# Lipids of the proximal small intestine of uninfected C57BL/6J mice, negative-ion mode

Proximal small intestine segments from healthy C57BL/6J mice, the uninfected controls of a Giardia intestinalis infection study, were extracted with organic solvent. The extract was analysed by reversed-phase LC-MS in negative-ion mode, which suits ethanolamine phospholipids, ceramides and free fatty acids.

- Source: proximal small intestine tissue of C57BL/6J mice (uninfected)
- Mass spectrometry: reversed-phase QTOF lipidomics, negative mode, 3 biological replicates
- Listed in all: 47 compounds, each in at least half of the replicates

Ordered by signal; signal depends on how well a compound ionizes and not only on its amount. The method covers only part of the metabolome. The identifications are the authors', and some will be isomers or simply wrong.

PE 38:4; PE 36:2; Cer 34:1;O2; FA 18:1; PE 36:4; PC 36:2; PC 34:2; Arachidonic acid; PE 38:6; PE 34:2; DHA; SM 34:1;O2; PC 36:4; PE 36:3; PC 38:4; PE 34:1; PE O-40:7; LPC 18:0; PE O-40:6 or PE P-40:5; PC 36:1; PC 36:3; PC 34:1; Cer 42:2;O2; LPC 16:0; PE O-38:3; Cer 34:0;O2; Cer 42:1;O2; PE P-38:4 or PE O-38:5: found in 2 of 3; Cer 33:1;O2; PC 38:6.
PE P-36:4 or PE O-36:5; FA 20:1; Cer 40:1;O2; PC 40:6; EPA; PC 36:5; SM 42:2;O2; Dihomo-gamma-linolenic acid; Cer 38:1; Cer 41:1;O2; SM 40:1;O2; PC 38:5; PE O-40:4; PE O-38:6; PC 38:3; SM 42:1;O2: found in 2 of 3; FA 24:0.

Phosphatidylethanolamines lead, with PE 38:4 (typically stearoyl-arachidonoyl) and PE 36:2 at the top, alongside ceramide Cer 34:1;O2. Free fatty acids including oleic acid (FA 18:1), arachidonic acid and DHA are prominent, which may reflect lipolysis in the tissue and possibly dietary lipid in the gut wall or lumen.